**Saccharomyces cerevisiae RPS19B (Small ribosomal subunit protein eS19B) [P07281]**

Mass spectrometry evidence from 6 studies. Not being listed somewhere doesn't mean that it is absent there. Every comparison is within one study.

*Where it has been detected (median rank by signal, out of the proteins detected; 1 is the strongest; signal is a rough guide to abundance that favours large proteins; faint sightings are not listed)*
yeast bread (Triticum aestivum with Saccharomyces cerevisiae)  #140 of 1400 (1 study)

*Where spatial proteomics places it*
ribosome  yeast cells

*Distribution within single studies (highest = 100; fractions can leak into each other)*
fractions of cultured cells: 100 kDa filter retentate 100, 50 kDa filter retentate 1

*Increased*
0.45 mM H2O2 (15 min) vs untreated, monosome fraction — sucrose gradient fractions of formaldehyde-crosslinked cytoplasmic extracts from Saccharomyces cerevisiae BY4741 cells — 35x (n=4)

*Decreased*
41°C for 4 h vs 25°C, in wild-type — Saccharomyces cerevisiae BY4741 cells grown in YPD — 1.6x (n=3)

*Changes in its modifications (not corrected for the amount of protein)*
S20 phosphorylation (P07281): starvation vs exponential growth — Saccharomyces cerevisiae BY4741 cells — 1.7x lower (n=2)